Peroxisomal ATPase PEX1 (Pex1), Rattus norvegicus [D3ZZB2]

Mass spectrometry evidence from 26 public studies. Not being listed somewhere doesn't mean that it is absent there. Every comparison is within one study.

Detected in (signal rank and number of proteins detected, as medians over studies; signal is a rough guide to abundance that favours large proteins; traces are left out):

• heart: no. 1500 of 5500 (2 studies, 1300 to 1700)
• frontal cortex: no. 2400 of 6700 (1 study)
• spermatids: no. 2000 of 4200 (1 study)
• neurointermediate lobe of pituitary: no. 2700 of 7400 (2 studies, 2500 to 2800)
• spermatocytes: no. 2100 of 4300 (1 study)
• liver: no. 2100 of 3700 (7 studies, 750 to 2400)
• kidney: no. 3100 of 7300 (3 studies, 2900 to 3600)
• kidney tubules: no. 3100 of 5900 (1 study)
• bone marrow mesenchymal stromal cells: no. 3600 of 7300 (1 study)
• hippocampus: no. 3900 of 8000 (3 studies, 3600 to 4900)
• Sertoli cells: no. 2900 of 4400 (1 study)
• cardiomyocytes: no. 3300 of 5500 (1 study)
• right ventricle: no. 3500 of 5300 (1 study)
• left atrium: no. 3600 of 5600 (1 study)
• left ventricle: no. 3500 of 5400 (1 study)
• INS-1E cells: no. 5000 of 10000 (1 study)
• right atrium: no. 3900 of 5700 (1 study)
• NR8383 cells: no. 4100 of 6000 (1 study)
• primitive heart tube: no. 4600 of 7100 (1 study)
• heart primordium: no. 4800 of 7200 (1 study)

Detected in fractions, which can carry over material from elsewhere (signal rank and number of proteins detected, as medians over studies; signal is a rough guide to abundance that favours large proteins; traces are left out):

• frontal cortex, synaptosomes: no. 1800 of 6700 (1 study)

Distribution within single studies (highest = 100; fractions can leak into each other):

• fractions of INS-1E cells: membranes 100, whole 49, cytoplasm 36, nucleus 35

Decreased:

• Torin1 vs untreated, Fam134a knockout [rat RCS chondrosarcoma cells]: 2.9× (n=4)

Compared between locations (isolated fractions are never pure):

• cytoplasm vs total lysate [Rattus norvegicus INS-1E cells]: 1.7× lower (n=3)
• membrane fraction vs total lysate [Rattus norvegicus INS-1E cells]: 1.7× higher (n=3)
• tubules vs glomeruli, after ex vivo perifusion [Rattus norvegicus]: 3.2× higher (n=3)